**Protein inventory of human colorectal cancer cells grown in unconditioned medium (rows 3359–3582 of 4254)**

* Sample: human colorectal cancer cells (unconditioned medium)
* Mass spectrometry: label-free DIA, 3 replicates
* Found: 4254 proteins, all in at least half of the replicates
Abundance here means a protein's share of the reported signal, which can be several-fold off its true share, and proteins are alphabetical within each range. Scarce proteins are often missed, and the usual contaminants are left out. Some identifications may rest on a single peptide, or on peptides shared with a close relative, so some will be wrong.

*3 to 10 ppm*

| gene | protein name |
| --- | --- |
| ABRACL | Costars family protein ABRACL |
| ACSF2 | Medium-chain acyl-CoA ligase ACSF2, mitochondrial |
| ADI1 | Acireductone dioxygenase |
| ANKRD40 | Ankyrin repeat domain-containing protein 40 |
| ANKZF1 | tRNA endonuclease ANKZF1 |
| AP1S1 | AP-1 complex subunit sigma-1A |
| ARAP1 | Arf-GAP with Rho-GAP domain, ANK repeat and PH domain-containing protein 1 |
| ARHGAP4 | Rho GTPase-activating protein 4 |
| ARHGEF2 | Rho guanine nucleotide exchange factor 2 |
| ARMCX3 | Armadillo repeat-containing X-linked protein 3 |
| ARPIN | Arpin |
| ASH2L | Set1/Ash2 histone methyltransferase complex subunit ASH2 |
| ATE1 | Arginyl-tRNA--protein transferase 1 |
| ATL2 | Atlastin-2 |
| B4DVR4 | cDNA FLJ60912, highly similar to Vinexin |
| B7Z255 | Glycogen [starch] synthase |
| B7Z7G4 | cDNA FLJ60939, highly similar to NAD-dependent deacetylase sirtuin-3, mitochondrial |
| BAIAP2L1 | BAR/IMD domain-containing adapter protein 2-like 1 |
| BPTF | Nucleosome-remodeling factor subunit BPTF |
| BRCC3 | Lys-63-specific deubiquitinase BRCC36 |
| C2CD5 | C2 domain-containing protein 5 |
| C2orf49 | Ashwin |
| CACUL1 | CDK2-associated and cullin domain-containing protein 1 |
| CAMK2G | Calcium/calmodulin-dependent protein kinase type II subunit gamma |
| CC2D1A | Coiled-coil and C2 domain-containing protein 1A |
| CCDC134 | Coiled-coil domain-containing protein 134 |
| CCDC71L | Coiled-coil domain-containing protein 71L |
| CCNK | Cyclin-K |
| CDK4 | Cyclin-dependent kinase 4 |
| CDKN1A | Cyclin-dependent kinase inhibitor 1 |
| CDKN2AIP | CDKN2A-interacting protein |
| CDYL | Chromodomain Y-like protein |
| CENPV | Centromere protein V |
| CHAMP1 | Chromosome alignment-maintaining phosphoprotein 1 |
| CHLSN | Protein cholesin |
| CHUK | Inhibitor of nuclear factor kappa-B kinase subunit alpha |
| CLIC3 | Chloride intracellular channel protein 3 |
| CMTR1 | Cap-specific mRNA (nucleoside-2'-O-)-methyltransferase 1 |
| CNOT10 | CCR4-NOT transcription complex subunit 10 |
| COA7 | Cytochrome c oxidase assembly factor 7 |
| COG4 | Conserved oligomeric Golgi complex subunit 4 |
| COL6A1 | Collagen alpha-1(VI) chain |
| COMTD1 | Catechol O-methyltransferase domain-containing protein 1 |
| COX19 | Cytochrome c oxidase assembly protein COX19 |
| CRBN | Protein cereblon |
| CRLF3 | Cytokine receptor-like factor 3 |
| CRTAP | Cartilage-associated protein |
| CSTF2T | Cleavage stimulation factor subunit 2 tau variant |
| CTDSPL2 | CTD small phosphatase-like protein 2 |
| CTNNBL1 | Beta-catenin-like protein 1 |
| CUSTOS | Protein CUSTOS |
| CZIB | CXXC motif containing zinc binding protein |
| DCAF8 | DDB1- and CUL4-associated factor 8 |
| DCUN1D5 | DCN1-like protein 5 |
| DDX49 | Probable ATP-dependent RNA helicase DDX49 |
| DDX51 | ATP-dependent RNA helicase DDX51 |
| DGLUCY | D-glutamate cyclase, mitochondrial |
| DHX40 | Probable ATP-dependent RNA helicase DHX40 |
| DHX8 | ATP-dependent RNA helicase DHX8 |
| DNAJC5 | DnaJ homolog subfamily C member 5 |
| DOCK1 | Dedicator of cytokinesis protein 1 |
| DOHH | Deoxyhypusine hydroxylase |
| DPH2 | 2-(3-amino-3-carboxypropyl)histidine synthase subunit 2 |
| EDRF1 | Erythroid differentiation-related factor 1 |
| EEA1 | Early endosome antigen 1 |
| EHMT1 | Histone-lysine N-methyltransferase EHMT1 |
| EIF2D | Eukaryotic translation initiation factor 2D |
| ELP4 | Elongator complex protein 4 |
| ENDOG | Endonuclease G, mitochondrial |
| ERCC2 | General transcription and DNA repair factor IIH helicase subunit XPD |
| EXOC3 | Exocyst complex component 3 |
| EZH2 | Histone-lysine N-methyltransferase EZH2 |
| FAM168A | Protein FAM168A |
| FBXO6 | F-box only protein 6 |
| FER | Tyrosine-protein kinase Fer |
| FERMT1 | Fermitin family homolog 1 |
| FN3KRP | Ketosamine-3-kinase |
| FSD1 | Fibronectin type III and SPRY domain-containing protein 1 |
| GABPA | GA-binding protein alpha chain |
| GALNT7 | N-acetylgalactosaminyltransferase 7 |
| GATC | Glutamyl-tRNA(Gln) amidotransferase subunit C, mitochondrial |
| GGA3 | ADP-ribosylation factor-binding protein GGA3 |
| GID8 | Glucose-induced degradation protein 8 homolog |
| GINS3 | DNA replication complex GINS protein PSF3 |
| GLTP | Glycolipid transfer protein |
| GLUL | Glutamine synthetase |
| GOLGA3 | Golgin subfamily A member 3 |
| GOLT1B | Vesicle transport protein GOT1B |
| GPRIN1 | G protein-regulated inducer of neurite outgrowth 1 |
| GPX8 | Probable glutathione peroxidase 8 |
| GRK2 | Beta-adrenergic receptor kinase 1 |
| GSK3A | Glycogen synthase kinase-3 alpha |
| HEATR3 | HEAT repeat-containing protein 3 |
| HERC2 | E3 ubiquitin-protein ligase HERC2 |
| HIP1 | Huntingtin-interacting protein 1 |
| IAH1 | Isoamyl acetate-hydrolyzing esterase 1 homolog |
| IFIT5 | Interferon-induced protein with tetratricopeptide repeats 5 |
| IFRD2 | Interferon-related developmental regulator 2 |
| INPPL1 | Phosphatidylinositol 3,4,5-trisphosphate 5-phosphatase 2 |
| INTS13 | Integrator complex subunit 13 |
| IRF2BP2 | Interferon regulatory factor 2-binding protein 2 |
| IRF3 | Interferon regulatory factor 3 |
| JMJD6 | Bifunctional arginine demethylase and lysyl-hydroxylase JMJD6 |
| KANK2 | KN motif and ankyrin repeat domain-containing protein 2 |
| KCMF1 | E3 ubiquitin-protein ligase KCMF1 |
| KIF21A | Kinesin-like protein KIF21A |
| LANCL2 | LanC-like protein 2 |
| LRRC1 | Leucine-rich repeat-containing protein 1 |
| LRRC41 | Leucine-rich repeat-containing protein 41 |
| LRRC8A | Volume-regulated anion channel subunit LRRC8A |
| LRSAM1 | E3 ubiquitin-protein ligase LRSAM1 |
| LUZP1 | Leucine zipper protein 1 |
| MAEA | E3 ubiquitin-protein transferase MAEA |
| MANBAL | Protein MANBAL |
| MAP3K20 | Mitogen-activated protein kinase kinase kinase 20 |
| MAP4K4 | Mitogen-activated protein kinase kinase kinase kinase 4 |
| MAP7D1 | MAP7 domain-containing protein 1 |
| MCCC1 | Methylcrotonoyl-CoA carboxylase subunit alpha, mitochondrial |
| MCCC2 | Methylcrotonoyl-CoA carboxylase beta chain, mitochondrial |
| MED24 | Mediator of RNA polymerase II transcription subunit 24 |
| MEN1 | Menin |
| METTL2B | tRNA N(3)-cytidine methyltransferase METTL2B |
| MID1 | E3 ubiquitin-protein ligase Midline-1 |
| MMAB | Corrinoid adenosyltransferase MMAB |
| MOSPD1 | Motile sperm domain-containing protein 1 |
| MPRIP | Myosin phosphatase Rho interacting protein |
| MRPL15 | Large ribosomal subunit protein uL15m |
| MRPS25 | Small ribosomal subunit protein mS25 |
| MRTFB | Myocardin-related transcription factor B |
| MT1X | Metallothionein |
| MTA3 | Metastasis-associated protein MTA3 |
| MTFR1L | Mitochondrial fission regulator 1-like |
| NCAPG2 | Condensin-2 complex subunit G2 |
| NCDN | Neurochondrin |
| NDUFB8 | NADH dehydrogenase [ubiquinone] 1 beta subcomplex subunit 8, mitochondrial |
| NIPA1 | Magnesium transporter NIPA1 |
| NOMO2 | BOS complex subunit NOMO2 |
| NSMCE3 | Non-structural maintenance of chromosomes element 3 homolog |
| NTSR1 | Neurotensin receptor type 1 |
| NUDT15 | Nucleotide triphosphate diphosphatase NUDT15 |
| NUDT16L1 | Tudor-interacting repair regulator protein |
| OCLN | Occludin |
| ORC5 | Origin recognition complex subunit 5 |
| OSBPL3 | Oxysterol-binding protein-related protein 3 |
| OTUD4 | OTU domain-containing protein 4 |
| PAWR | PRKC apoptosis WT1 regulator protein |
| PBRM1 | Protein polybromo-1 |
| PCM1 | Pericentriolar material 1 protein |
| PI4K2A | Phosphatidylinositol 4-kinase type 2-alpha |
| PIGS | GPI-anchor transamidase component PIGS |
| PIPSL | Putative PIP5K1A and PSMD4-like protein |
| PKN1 | Serine/threonine-protein kinase N1 |
| POLA1 | DNA polymerase alpha catalytic subunit |
| POLR2I | DNA-directed RNA polymerase II subunit RPB9 |
| PPDPF | Pancreatic progenitor cell differentiation and proliferation factor |
| PPIG | Peptidyl-prolyl cis-trans isomerase G |
| PPP6C | Serine/threonine-protein phosphatase 6 catalytic subunit |
| PTDSS2 | Phosphatidylserine synthase 2 |
| PTK2 | Focal adhesion kinase 1 |
| PTP4A1 | Protein tyrosine phosphatase type IVA 1 |
| PVR | Poliovirus receptor |
| Q53G79 | Carnitine O-palmitoyltransferase 2, mitochondrial |
| QPCTL | Glutaminyl-peptide cyclotransferase-like protein |
| RAB3A | Ras-related protein Rab-3A |
| RANBP9 | Ran-binding protein 9 |
| RASA1 | Ras GTPase-activating protein 1 |
| RBFOX2 | RNA binding protein fox-1 homolog 2 |
| RBMS1 | RNA-binding motif, single-stranded-interacting protein 1 |
| REPS1 | RalBP1-associated Eps domain-containing protein 1 |
| RER1 | Protein RER1 |
| RHBDD2 | Rhomboid domain-containing protein 2 |
| RNASEH2C | Ribonuclease H2 subunit C |
| RNF213 | E3 ubiquitin-protein ligase RNF213 |
| RPTOR | Regulatory-associated protein of mTOR |
| RRN3/RRN3P2 | RNA polymerase I-specific transcription initiation factor RRN3 |
| RSRC2 | Arginine/serine-rich coiled-coil protein 2 |
| SAMD1 | Sterile alpha motif domain-containing protein 1 |
| SCAF1 | Splicing factor, arginine/serine-rich 19 |
| SDE2 | Splicing regulator SDE2 |
| SEC63 | Translocation protein SEC63 homolog |
| SETD1A | Histone-lysine N-methyltransferase SETD1A |
| SIRT5 | NAD-dependent protein deacylase sirtuin-5, mitochondrial |
| SKIC2 | Superkiller complex protein 2 |
| SLC25A12 | Electrogenic aspartate/glutamate antiporter SLC25A12, mitochondrial |
| SLC7A1 | High affinity cationic amino acid transporter 1 |
| SMAD4 | Mothers against decapentaplegic homolog 4 |
| SPOUT1 | 28S rRNA (uridine-N(3))-methyltransferase |
| SQLE | Squalene monooxygenase |
| SSR3 | Translocon-associated protein subunit gamma |
| STAU2 | Double-stranded RNA-binding protein Staufen homolog 2 |
| SULT1A3/SULT1A4 | Sulfotransferase 1A3 |
| SUMF1 | Formylglycine-generating enzyme |
| SUPT6H | Transcription elongation factor SPT6 |
| SWAP70 | Switch-associated protein 70 |
| TAF6 | Transcription initiation factor TFIID subunit 6 |
| TAF8 | Transcription initiation factor TFIID subunit 8 |
| TASOR | Protein TASOR |
| TBC1D5 | TBC1 domain family member 5 |
| TBC1D8B | TBC1 domain family member 8B |
| THOC1 | THO complex subunit 1 |
| THOC7 | THO complex subunit 7 |
| TLK2 | Serine/threonine-protein kinase tousled-like 2 |
| TMEM205 | Transmembrane protein 205 |
| TOM1 | Target of Myb1 membrane trafficking protein |
| TRRAP | Transformation/transcription domain associated protein |
| UBAC2 | Ubiquitin-associated domain-containing protein 2 |
| UBAP1 | Ubiquitin-associated protein 1 |
| UBE2C | Ubiquitin-conjugating enzyme E2 C |
| UBR7 | Putative E3 ubiquitin-protein ligase UBR7 |
| UNC93B1 | Protein unc-93 homolog B1 |
| USP24 | Ubiquitin carboxyl-terminal hydrolase 24 |
| VRK2 | Serine/threonine-protein kinase VRK2 |
| WASHC5 | WASH complex subunit 5 |
| WDHD1 | WD repeat and HMG-box DNA-binding protein 1 |
| XPO4 | Exportin-4 |
| YIPF5 | Protein YIPF5 |
| ZC2HC1A | Zinc finger C2HC domain-containing protein 1A |
| ZC3H13 | Zinc finger CCCH domain-containing protein 13 |
| ZCCHC3 | Zinc finger CCHC domain-containing protein 3 |
| ZDHHC13 | Palmitoyltransferase ZDHHC13 |
| ZFAND1 | AN1-type zinc finger protein 1 |
| ZNF280C | Zinc finger protein 280C |
| ZNF574 | Zinc finger protein 574 |
| ZNHIT2 | Zinc finger HIT domain-containing protein 2 |